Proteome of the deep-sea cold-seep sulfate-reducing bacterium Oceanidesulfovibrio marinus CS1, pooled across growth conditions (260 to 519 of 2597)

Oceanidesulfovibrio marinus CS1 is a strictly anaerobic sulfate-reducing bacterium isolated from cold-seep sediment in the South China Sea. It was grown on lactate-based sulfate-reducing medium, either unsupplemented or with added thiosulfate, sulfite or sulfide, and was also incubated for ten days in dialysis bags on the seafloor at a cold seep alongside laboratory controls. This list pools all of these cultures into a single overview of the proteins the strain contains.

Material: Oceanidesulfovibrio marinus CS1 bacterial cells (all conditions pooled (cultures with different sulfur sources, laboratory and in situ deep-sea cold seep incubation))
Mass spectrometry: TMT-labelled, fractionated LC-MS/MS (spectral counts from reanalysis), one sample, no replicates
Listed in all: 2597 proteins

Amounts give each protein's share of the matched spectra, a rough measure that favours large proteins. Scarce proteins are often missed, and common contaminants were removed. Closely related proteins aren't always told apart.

260. Fructose-1,6-bisphosphatase class 1 (fbp) [A0A6P1ZK35] — 0.077%
261. C4-dicarboxylate ABC transporter (DQK91_02275) [A0A6P1ZQB6] — 0.077%
262. Ribose-phosphate pyrophosphokinase (prs) [A0A6P1ZM53] — 0.077%
263. Argininosuccinate synthase (argG) [A0A6P1ZFM9] — 0.077%
264. Deoxyguanosinetriphosphate triphosphohydrolase (E8L03_12505) [A0ABX6NGE6] — 0.077%
265. FtsX-like permease family protein (E8L03_00580) [A0ABX6NA86] — 0.077%
266. Periplasmic heavy metal sensor (E8L03_18870) [A0ABX6NJV0] — 0.077%
267. ATP-dependent Clp protease proteolytic subunit (clpP) [A0A6P1ZFE2] — 0.077%
268. NAD(P)-dependent oxidoreductase (DQK91_14375) [A0A6P1ZEQ8] — 0.077%
269. Arginine--tRNA ligase (argS) [A0ABX6NAA8] — 0.077%
270. Sirohydrochlorin cobaltochelatase (DQK91_02180) [A0A6P1ZN22] — 0.077%
271. Phosphoenolpyruvate synthase (E8L03_10395) [A0ABX6NGQ3] — 0.075%
272. Vitamin B12-dependent ribonucleotide reductase (E8L03_14410) [A0ABX6NL09] — 0.075%
273. Thioredoxin domain-containing protein (E8L03_17265) [A0ABX6NIV0] — 0.075%
274. Glycerol-3-phosphate dehydrogenase/oxidase (E8L03_18780) [A0ABX6NJK8] — 0.075%
275. P-type Zn(2+) transporter (E8L03_08685) [A0ABX6NEG3] — 0.075%
276. Ribosome-recycling factor (frr) [A0A6P1ZM55] — 0.075%
277. histidine kinase (DQK91_00690) [A0A6P1ZL03] — 0.075%
278. Class II fructose-bisphosphate aldolase (E8L03_19360) [A0ABX6NJV8] — 0.075%
279. GMP synthase [glutamine-hydrolyzing] (guaA) [A0A6M4X9F0] — 0.073%
280. Histidine kinase-, DNA gyrase B-, and HSP90-like ATPase (E8L03_11390) [A0ABX6NH80] — 0.073%
281. Glycoside hydrolase (DQK91_09300) [A0A6P1ZKJ4] — 0.073%
282. Uncharacterized protein (E8L03_10545) [A0ABX6NGD6] — 0.073%
283. Transaldolase (A0A6P1ZCY5) — 0.073%
284. Large ribosomal subunit protein bL12 (rplL) [A0A6P1ZGX8] — 0.073%
285. GAF domain-containing protein (DQK91_13385) [A0A6P1ZES4] — 0.073%
286. 4Fe-4S dicluster domain-containing protein (E8L03_11885) [A0ABX6NG82] — 0.073%
287. PEP-CTERM system TPR-repeat protein PrsT (prsT) [A0A6P1ZFK3] — 0.073%
288. Type IV pili twitching motility protein PilT (DQK91_14975) [A0A6P1ZDP4] — 0.073%
289. Disulfide bond formation protein DsbA (DQK91_01445) [A0A6P1ZMV0] — 0.073%
290. HAMP domain-containing protein (E8L03_09115) [A0ABX6NFK4] — 0.071%
291. DUF3089 domain-containing protein (E8L03_10745) [A0ABX6NFK3] — 0.071%
292. Tripartite ATP-independent transporter solute receptor, DctP family (E8L03_12825) [A0ABX6NGK5] — 0.071%
293. Class I SAM-dependent methyltransferase (E8L03_19635) [A0ABX6NLR6] — 0.071%
294. Serine--tRNA ligase (serS) [A0A6P1ZL60] — 0.071%
295. Carbon monoxide dehydrogenase (cooS) [A0ABX6NDV2] — 0.071%
296. Phage shock protein PspA (pspA) [A0A6P1ZN53] — 0.071%
297. Transcriptional regulator (DQK91_08615) [A0A6P1ZHX4] — 0.071%
298. Uncharacterized protein (DQK91_07170) [A0A6P1ZM83] — 0.071%
299. Acetyl-coenzyme A carboxylase carboxyl transferase subunits beta/alpha (DQK91_13290) [A0A6P1ZHS4] — 0.071%
300. Choloylglycine hydrolase family protein (E8L03_19155) [A0ABX6NLB1] — 0.071%
301. Aminotransferase (E8L03_08315) [A0ABX6NFX2] — 0.071%
302. ParB/Sulfiredoxin domain-containing protein (E8L03_15305) [A0ABX6NI30] — 0.071%
303. 2-oxoglutarate oxidoreductase (DQK91_04190) [A0A6P1ZN89] — 0.071%
304. RidA family protein (E8L03_07315) [A0ABX6NDS1] — 0.071%
305. 3-isopropylmalate dehydratase large subunit (leuC) [A0A6P1ZH56] — 0.071%
306. Acetylornithine aminotransferase (argD) [A0A6P1ZEB4] — 0.071%
307. Large ribosomal subunit protein uL3 (rplC) [A0A6P1ZDV1] — 0.071%
308. Transcriptional regulator (DQK91_08620) [A0A6P1ZL39] — 0.069%
309. HlyD family efflux transporter periplasmic adaptor subunit (DQK91_13225) [A0A6P1ZES9] — 0.069%
310. Methylenetetrahydrofolate reductase (metF) [A0A6P1ZMM6] — 0.069%
311. Type II secretion system protein (E8L03_09240) [A0ABX6NER3] — 0.069%
312. Aliphatic sulfonate ABC transporter substrate-binding protein (E8L03_00975) [A0ABX6NAG7] — 0.069%
313. Uncharacterized protein (E8L03_09630) [A0ABX6NEY7] — 0.069%
314. Transcription elongation factor GreA (greA) [A0A6P1ZF52] — 0.069%
315. Hydroxylamine oxidoreductase (DQK91_18515) [A0A6P1ZD81] — 0.069%
316. Flavin reductase family protein (DQK91_03870) [A0A6P1ZL31] — 0.069%
317. Amidophosphoribosyltransferase (purF) [A0A6P1ZEC1] — 0.069%
318. Single-stranded DNA-binding protein (DQK91_13305) [A0A6P1ZJ08] — 0.069%
319. NADPH-dependent glutamate synthase (gltA) [A0ABX6NG49] — 0.069%
320. ABC transporter ATP-binding protein (DQK91_04925) [A0A6P1ZK92] — 0.069%
321. Efflux RND transporter periplasmic adaptor subunit (A0A6P1ZDY5) — 0.069%
322. Signal recognition particle protein (ffh) [A0A6P1ZKA0] — 0.069%
323. L-seryl-tRNA(Sec) selenium transferase (selA) [A0ABX6NFL0] — 0.069%
324. Chemotaxis protein (E8L03_04815) [A0ABX6NDN5] — 0.069%
325. Thiol peroxidase (E8L03_05080) [A0ABX6NCN0] — 0.069%
326. Ferrous iron transport protein B (feoB) [A0A6P1ZBN0] — 0.067%
327. Restriction endonuclease subunit R (E8L03_10900) [A0ABX6NGR6] — 0.067%
328. Outer membrane protein assembly factor BamA (bamA) [A0A6P1ZCM2] — 0.067%
329. Phosphotransacetylase family protein (DQK91_02045) [A0A6P1ZLQ5] — 0.067%
330. Asparagine--tRNA ligase (asnS) [A0A6P1ZBL7] — 0.067%
331. Ancillary SecYEG translocon subunit (DQK91_13370) [A0A6P1ZG37] — 0.067%
332. EAL domain-containing protein (E8L03_06770) [A0ABX6NDG6] — 0.067%
333. EAL domain-containing protein (E8L03_16040) [A0ABX6NKX1] — 0.067%
334. ABC transporter substrate-binding protein (E8L03_05610) [A0ABX6NCW1] — 0.067%
335. 1,4-alpha-glucan branching enzyme GlgB (glgB) [A0ABX6ND94] — 0.067%
336. Multifunctional fusion protein (nuoB) [A0A6P1ZHH5] — 0.067%
337. Tetratricopeptide repeat protein (E8L03_17325) [A0ABX6NLK3] — 0.067%
338. Alpha-D-glucose phosphate-specific phosphoglucomutase (E8L03_07770) [A0ABX6NGV3] — 0.067%
339. HPF/RaiA family ribosome-associated protein (DQK91_18340) [A0A6P1ZBH0] — 0.067%
340. C4-dicarboxylate ABC transporter substrate-binding protein (DQK91_02430) [A0A6P1ZLW4] — 0.067%
341. glycine dehydrogenase (aminomethyl-transferring) (E8L03_06065) [A0ABX6NFY4] — 0.067%
342. CBS domain-containing protein (DQK91_06750) [A0A6P1ZIB9] — 0.067%
343. Molybdopterin molybdenumtransferase (E8L03_13745) [A0ABX6NH19] — 0.067%
344. Methyl-accepting transducer domain-containing protein (E8L03_04810) [A0ABX6NE01] — 0.065%
345. Uridylate kinase (pyrH) [A0A6P1ZLM9] — 0.065%
346. Phenylacetate-coenzyme A ligase (E8L03_17220) [A0ABX6NKJ6] — 0.065%
347. Pyridoxal phosphate-dependent aminotransferase family protein (DQK91_13205) [A0A6P1ZG08] — 0.065%
348. DNA helicase UvrD (E8L03_15535) [A0ABX6NKU3] — 0.065%
349. Phosphoribosylaminoimidazole-succinocarboxamide synthase (purC) [A0ABX6NNK1] — 0.065%
350. Small ribosomal subunit protein uS3 (rpsC) [A0A6P1ZF95] — 0.065%
351. Glycine betaine ABC transporter substrate-binding protein (E8L03_01720) [A0ABX6NBV0] — 0.065%
352. Methyl-accepting chemotaxis protein (E8L03_11560) [A0ABX6NH34] — 0.065%
353. DNA topoisomerase 1 (topA) [A0ABX6NIU0] — 0.065%
354. 2-oxoacid:acceptor oxidoreductase subunit alpha (E8L03_01995) [A0ABX6NB06] — 0.065%
355. Sulfurtransferase TusA family protein (DQK91_16360) [A0A6P1ZDI1] — 0.065%
356. Diaminopimelate decarboxylase (lysA) [A0ABX6NBZ9] — 0.065%
357. Ribonuclease J (rnj) [A0A6P1ZKV2] — 0.065%
358. M20 family metallo-hydrolase (E8L03_03515) [A0ABX6NDB2] — 0.065%
359. Type I-C CRISPR-associated protein Cas8c/Csd1 (cas8c) [A0A6P1ZEB7] — 0.065%
360. uroporphyrinogen-III C-methyltransferase (cobA) [A0A6P1ZGU0] — 0.063%
361. Nucleotide-binding protein DQK91_17750 (DQK91_17750) [A0A6P1ZDF2] — 0.063%
362. histidine kinase (E8L03_01610) [A0ABX6ND74] — 0.063%
363. Malonyl CoA-acyl carrier protein transacylase (E8L03_00730) [A0ABX6NAB1] — 0.063%
364. Ribonuclease R (rnr) [A0ABX6N9Z5] — 0.063%
365. NADH-quinone oxidoreductase subunit C (DQK91_08935) [A0A6P1ZKU9] — 0.063%
366. Exopolyphosphatase (DQK91_06970) [A0A6P1ZKI2] — 0.063%
367. ABC transporter substrate-binding protein (E8L03_18660) [A0ABX6NM77] — 0.063%
368. Menaquinol oxidoreductase (DQK91_17335) [A0A6P1ZDW8] — 0.063%
369. 6,7-dimethyl-8-ribityllumazine synthase (ribH) [A0ABX6NGA3] — 0.063%
370. Transmembrane protein (Alph_Pro_TM) (DQK91_17825) [A0A6P1ZBS0] — 0.063%
371. Pyruvate dehydrogenase (Acetyl-transferring) E1 component subunit alpha (DQK91_16760) [A0A6P1ZG20] — 0.063%
372. Pyridoxal phosphate-dependent aminotransferase (E8L03_14165) [A0ABX6NHG1] — 0.063%
373. Ribonuclease G (E8L03_17115) [A0ABX6NIP4] — 0.063%
374. N-acetylmuramoyl-L-alanine amidase (DQK91_03325) [A0A6P1ZKT7] — 0.063%
375. Hydrogenase accessory protein HypB (hypB) [A0A6P1ZDI0] — 0.063%
376. Dinitrogenase iron-molybdenum cofactor biosynthesis protein (DQK91_17270) [A0A6P1ZC03] — 0.063%
377. HAMP domain-containing protein (E8L03_02695) [A0ABX6NCJ1] — 0.063%
378. (Fe-S)-binding protein (E8L03_01895) [A0ABX6NAZ3] — 0.063%
379. DUF3536 domain-containing protein (DQK91_14060) [A0A6P1ZH06] — 0.063%
380. Large ribosomal subunit protein bL9 (rplI) [A0ABX6NK14] — 0.063%
381. Branched-chain-amino-acid aminotransferase (ilvE) [A0A6P1ZGY0] — 0.063%
382. YhaN AAA domain-containing protein (E8L03_10990) [A0ABX6NFP3] — 0.063%
383. Protein HflK (hflK) [A0A6P1ZMT4] — 0.063%
384. 4Fe-4S dicluster domain-containing protein (E8L03_08250) [A0ABX6NH36] — 0.061%
385. Aldo/keto reductase (DQK91_07495) [A0A6P1ZMS0] — 0.061%
386. Alpha-hydroxy-acid oxidizing protein (DQK91_06525) [A0A6P1ZI89] — 0.061%
387. 4-hydroxy-tetrahydrodipicolinate reductase (dapB) [A0ABX6NEU1] — 0.061%
388. ABC transporter substrate-binding protein (E8L03_20295) [A0ABX6NM38] — 0.061%
389. dTDP-glucose 4,6-dehydratase (rfbB) [A0A6P1ZJ22] — 0.061%
390. Endonuclease MutS2 (mutS2) [A0A6P1ZJC9] — 0.061%
391. Glucose-1-phosphate thymidylyltransferase (rfbA) [A0A6P1ZM82] — 0.061%
392. Aminotransferase (DQK91_06245) [A0A6P1ZI72] — 0.061%
393. DNA ligase (ligA) [A0ABX6ND56] — 0.061%
394. Rubrerythrin (DQK91_18450) [A0A6P1ZBI9] — 0.061%
395. Triosephosphate isomerase (tpiA) [A0A6P1ZI65] — 0.061%
396. C4-dicarboxylate ABC transporter substrate-binding protein (DQK91_04470) [A0A6P1ZK02] — 0.061%
397. Leucine-binding protein domain-containing protein (DQK91_20595) [A0A6P1ZBK3] — 0.061%
398. Molybdenum-pterin-binding protein (DQK91_11315) [A0A6P1ZGM8] — 0.061%
399. Class I SAM-dependent methyltransferase (E8L03_13100) [A0ABX6NHS8] — 0.061%
400. Polyhydroxyalkanoate synthesis regulator phasin (DQK91_09500) [A0A6P1ZJK4] — 0.061%
401. L-glutamate gamma-semialdehyde dehydrogenase (pruA) [A0A6P1ZER8] — 0.058%
402. Peptidyl-prolyl cis-trans isomerase (DQK91_13700) [A0A6P1ZFC3] — 0.058%
403. asparagine synthase (glutamine-hydrolyzing) (DQK91_14100) [A0A6P1ZE60] — 0.058%
404. Aldehyde ferredoxin oxidoreductase (DQK91_14670) [A0A6P1ZDK1] — 0.058%
405. Transcription-repair-coupling factor (mfd) [A0ABX6NC67] — 0.058%
406. Large ribosomal subunit protein uL10 (rplJ) [A0A6P1ZGW9] — 0.058%
407. Delta-aminolevulinic acid dehydratase (hemB) [A0A6P1ZKU2] — 0.058%
408. Cytidine deaminase (DQK91_14575) [A0A6P1ZG99] — 0.058%
409. DegT/DnrJ/EryC1/StrS family aminotransferase (E8L03_01805) [A0ABX6NAX2] — 0.058%
410. Glutamate--tRNA ligase (gltX) [A0A6P1ZPJ9] — 0.058%
411. Fe-S-containing hydro-lyase (DQK91_19505) [A0A6P1ZCN0] — 0.058%
412. Protease (DQK91_14170) [A0A6P1ZHW7] — 0.058%
413. Ribose 5-phosphate isomerase B (rpiB) [A0A6P1ZMN2] — 0.058%
414. Probable periplasmic serine endoprotease DegP-like (DQK91_06545) [A0A6P1ZJX4] — 0.058%
415. Phenylalanine--tRNA ligase alpha subunit (pheS) [A0A6P1ZLH5] — 0.058%
416. Dihydroorotase (pyrC) [A0ABX6NHQ6] — 0.058%
417. histidine kinase (E8L03_15870) [A0ABX6NKU0] — 0.058%
418. HDOD domain-containing protein (DQK91_14645) [A0A6P1ZI06] — 0.058%
419. Glutamyl-tRNA(Gln) amidotransferase subunit A (gatA) [A0ABX6NMF5] — 0.058%
420. Glycine/betaine ABC transporter substrate-binding protein (E8L03_12620) [A0ABX6NI35] — 0.058%
421. Deoxyhypusine synthase (DQK91_21460) [A0A6P1ZAN3] — 0.058%
422. HAMP domain-containing protein (E8L03_08065) [A0ABX6NGQ5] — 0.058%
423. TIGR01777 family protein (E8L03_17015) [A0ABX6NIP3] — 0.058%
424. S41 family peptidase (E8L03_06145) [A0ABX6NFZ7] — 0.058%
425. Bifunctional chorismate mutase/prephenate dehydratase (pheA) [A0ABX6NGV6] — 0.058%
426. UPF0597 protein E8L03_07345 (E8L03_07345) [A0ABX6NGA8] — 0.058%
427. Amino acid dehydrogenase (E8L03_17190) [A0ABX6NIS7] — 0.058%
428. 3-phosphoshikimate 1-carboxyvinyltransferase (E8L03_09665) [A0ABX6NGL2] — 0.058%
429. PEGA domain-containing protein (E8L03_02425) [A0ABX6NB87] — 0.056%
430. Large ribosomal subunit protein uL2 (rplB) [A0A6P1ZCN1] — 0.056%
431. Sensory/regulatory protein RpfC (DQK91_00785) [A0A6P1ZMH7] — 0.056%
432. Glutamine--tRNA ligase (glnS) [A0A6P1ZFN6] — 0.056%
433. Curli production assembly/transport component CsgG (E8L03_15730) [A0ABX6NI27] — 0.056%
434. Uracil phosphoribosyltransferase (upp) [A0A6P1ZEZ9] — 0.056%
435. Glycosyltransferase family 2 protein (E8L03_01170) [A0ABX6NDF1] — 0.056%
436. Response regulatory domain-containing protein (DQK91_19360) [A0A6P1ZCV0] — 0.056%
437. Chemotaxis protein CheA (DQK91_17850) [A0A6P1ZFE8] — 0.056%
438. Histone deacetylase (DQK91_07335) [A0A6P1ZJ03] — 0.056%
439. Oligoendopeptidase F (E8L03_06265) [A0ABX6ND75] — 0.056%
440. Lysophospholipid acyltransferase family protein (E8L03_09035) [A0ABX6NH81] — 0.056%
441. Tryptophan synthase alpha chain (trpA) [A0ABX6NH40] — 0.056%
442. U32 family peptidase (E8L03_19440) [A0ABX6NJX4] — 0.056%
443. Methionine synthase (E8L03_04845) [A0ABX6NCH0] — 0.056%
444. Elongation factor P (efp) [A0A6P1ZJR4] — 0.056%
445. Chemotaxis protein CheA (E8L03_04800) [A0ABX6ND70] — 0.056%
446. Purine nucleoside phosphorylase (E8L03_03545) [A0ABX6NBT3] — 0.056%
447. Lipoprotein (DQK91_13625) [A0A6P1ZEJ6] — 0.056%
448. Threonine synthase (thrC) [A0A6P1ZHD2] — 0.056%
449. Phosphoenolpyruvate synthase (ppsA) [A0ABX6NM34] — 0.056%
450. ABC transporter substrate-binding protein (E8L03_12700) [A0ABX6NI48] — 0.056%
451. Efflux RND transporter periplasmic adaptor subunit (DQK91_01460) [A0A6P1ZQ27] — 0.056%
452. Uncharacterized protein (DQK91_05520) [A0A6P1ZLS7] — 0.056%
453. Dipeptidase (E8L03_11775) [A0ABX6NG20] — 0.056%
454. Bifunctional protein FolD (folD) [A0A6P1ZKU4] — 0.056%
455. histidine kinase (DQK91_21025) [A0A6P1ZBW5] — 0.056%
456. Type IV pilus assembly protein PilM (DQK91_13395) [A0A6P1ZGK6] — 0.056%
457. Choline dehydrogenase (betA) [A0ABX6NM91] — 0.056%
458. Aryl sulfotransferase (E8L03_13135) [A0ABX6NJB9] — 0.054%
459. endopeptidase La (DQK91_03750) [A0A6P1ZN64] — 0.054%
460. Uncharacterized protein (E8L03_18490) [A0ABX6NJM2] — 0.054%
461. Gamma-glutamyl phosphate reductase (proA) [A0ABX6NCR7] — 0.054%
462. Trehalose-binding protein (E8L03_15790) [A0ABX6NJB5] — 0.054%
463. UvrABC system protein B (uvrB) [A0A6P1ZIX3] — 0.054%
464. endopeptidase La (E8L03_15900) [A0ABX6NI45] — 0.054%
465. Ferrous iron transport protein A (DQK91_19655) [A0A6P1ZES1] — 0.054%
466. Rubrerythrin (E8L03_07160) [A0ABX6NIU7] — 0.054%
467. NAD(P)/FAD-dependent oxidoreductase (E8L03_08890) [A0ABX6NHF3] — 0.054%
468. Methionine--tRNA ligase (metG) [A0A6P1ZHN3] — 0.054%
469. 3-oxoacyl-[acyl-carrier-protein] reductase (fabG) [A0ABX6NDE0] — 0.054%
470. Glutamate synthase (DQK91_01375) [A0A6P1ZLE9] — 0.054%
471. UDP-N-acetylmuramoyl-L-alanyl-D-glutamate--2,6-diaminopimelate ligase (murE) [A0ABX6NE43] — 0.054%
472. succinate dehydrogenase (DQK91_19490) [A0A6P1ZEP4] — 0.054%
473. Response regulator (DQK91_00685) [A0A6P1ZPK3] — 0.054%
474. Amidohydrolase (E8L03_07510) [A0ABX6NFH0] — 0.054%
475. Fructose-1,6-bisphosphatase (glpX) [A0A6P1ZMW9] — 0.054%
476. Pyrroline-5-carboxylate reductase (proC) [A0A6P1ZEE9] — 0.054%
477. Tetratricopeptide repeat protein (E8L03_18335) [A0ABX6NJD2] — 0.052%
478. DUF6651 domain-containing protein (E8L03_00410) [A0ABX6NA59] — 0.052%
479. UDP-N-acetylmuramate--L-alanine ligase (murC) [A0A6P1ZLM8] — 0.052%
480. Pyruvate kinase (DQK91_22470) [A0A6P1ZBI6] — 0.052%
481. RNA polymerase factor sigma-54 (rpoN) [A0A6P1ZBH7] — 0.052%
482. Phosphoenolpyruvate synthase (E8L03_16700) [A0ABX6NJS7] — 0.052%
483. Lactate utilization protein (DQK91_10510) [A0A6P1ZIQ6] — 0.052%
484. Homoserine dehydrogenase (E8L03_09420) [A0ABX6NFR6] — 0.052%
485. GTP cyclohydrolase 1 type 2 homolog (DQK91_07105) [A0A6P1ZIW4] — 0.052%
486. Small ribosomal subunit protein uS8 (rpsH) [A0A6P1ZCN8] — 0.052%
487. 3-dehydroquinate synthase II family protein (DQK91_05045) [A0A6P1ZNS4] — 0.052%
488. NAD-dependent epimerase/dehydratase family protein (E8L03_01300) [A0ABX6NAL7] — 0.052%
489. Hydrogenase expression/formation protein HypE (hypE) [A0ABX6NI24] — 0.052%
490. Gamma-glutamyltransferase family protein (E8L03_02690) [A0ABX6NM64] — 0.052%
491. Dissimilatory sulfite reductase-asociated protein DsvD (DQK91_03405) [A0A6P1ZJF5] — 0.052%
492. Glucosylglycerol-phosphate synthase (DQK91_06825) [A0A6P1ZLR7] — 0.052%
493. Universal stress protein (DQK91_02470) [A0A6P1ZNJ7] — 0.052%
494. Ferrous iron transporter FeoA-like domain-containing protein (DQK91_01170) [A0A6P1ZPX8] — 0.052%
495. Adenine DNA glycosylase (mutY) [A0ABX6NHL4] — 0.052%
496. HAMP domain-containing protein (E8L03_12590) [A0ABX6NGG2] — 0.052%
497. Superoxide dismutase (DQK91_20095) [A0A6P1ZEY4] — 0.052%
498. Small ribosomal subunit protein bS6 (rpsF) [A0A6P1ZKC4] — 0.052%
499. Protein GrpE (grpE) [A0A6P1ZE22] — 0.052%
500. Plasma-membrane proton-efflux P-type ATPase (E8L03_08600) [A0ABX6NEG7] — 0.052%
501. Menaquinone biosynthesis decarboxylase (E8L03_19460) [A0ABX6NMV2] — 0.052%
502. 2,3-bisphosphoglycerate-independent phosphoglycerate mutase (gpmI) [A0ABX6NBA1] — 0.052%
503. PNPLA domain-containing protein (DQK91_13325) [A0A6P1ZER5] — 0.052%
504. Argininosuccinate lyase (argH) [A0A6P1ZGM4] — 0.052%
505. Hydantoinase/oxoprolinase family protein (DQK91_03855) [A0A6P1ZJR8] — 0.052%
506. Phage portal protein (E8L03_00360) [A0ABX6NCI9] — 0.052%
507. mannose-1-phosphate guanylyltransferase (E8L03_12975) [A0ABX6NGU3] — 0.052%
508. YicC family protein (E8L03_19070) [A0ABX6NNZ7] — 0.052%
509. Signal recognition particle receptor FtsY (ftsY) [A0A6P1ZKE7] — 0.052%
510. Large ribosomal subunit protein uL29 (rpmC) [A0A6P1ZGC1] — 0.052%
511. DUF47 family protein (DQK91_16095) [A0A6P1ZH52] — 0.052%
512. Universal stress protein (DQK91_15740) [A0A6P1ZDY6] — 0.05%
513. GAF domain-containing protein (DQK91_03645) [A0A6P1ZNC3] — 0.05%
514. Xanthine dehydrogenase family protein molybdopterin-binding subunit (E8L03_10675) [A0ABX6NFH1] — 0.05%
515. Carrier domain-containing protein (E8L03_10420) [A0ABX6NFG6] — 0.05%
516. Cell division protein FtsA (ftsA) [A0A6P1ZMZ6] — 0.05%
517. DUF4242 domain-containing protein (DQK91_01480) [A0A6P1ZKZ9] — 0.05%
518. histidine kinase (E8L03_17705) [A0ABX6NIZ8] — 0.05%
519. L-aspartate oxidase (nadB) [A0ABX6NBU5] — 0.05%